## Sus scrofa Paralemmin-1 (PALM) [Q2MJV8]

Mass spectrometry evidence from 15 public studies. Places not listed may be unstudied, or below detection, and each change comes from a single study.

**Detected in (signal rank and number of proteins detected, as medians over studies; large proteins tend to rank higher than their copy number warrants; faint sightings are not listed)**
• caudate nucleus	#360 of 5100 (1 study)
• cerebral cortex	#350 of 4600 (1 study)
• airway leukocytes	#820 of 2400 (1 study)
• lung	#1300 of 4600 (1 study)
• anterior pituitary cells	#1700 of 6400 (1 study)
• longissimus dorsi muscle	#1700 of 5100 (1 study)
• endometrium	#1700 of 5100 (1 study)
• lung	#1600 of 4200 (2 studies, 1500 to 1700)
• left atrium	#2000 of 5200 (1 study)
• right atrium	#2100 of 5200 (1 study)
• right ventricle	#2100 of 5000 (1 study)
• liver	#2600 of 5600 (1 study)
• kidney	#2100 of 3300 (1 study)
• left ventricle	#2700 of 5000 (1 study)
• pancreas	#3400 of 6500 (2 studies, 2800 to 3900)
• pancreatic ductal organoids	#4000 of 8300 (1 study)
• pituitary gland	#4200 of 6400 (1 study)

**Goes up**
• backfat of Ningxiang barrow pigs; 240 days vs 60 days of age: 1.4x (n=3)
• backfat of Ningxiang barrow pigs; 360 days vs 60 days of age: 1.4x (n=3)

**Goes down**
• longissimus dorsi muscle of large-body Lijiang pigs; 6 months vs 0 months old, large-body Lijiang pigs: 2.3x (n=3)
• longissimus dorsi muscle of small-body Lijiang pigs; 6 months vs 0 months old, small-body Lijiang pigs: 2.6x (n=3)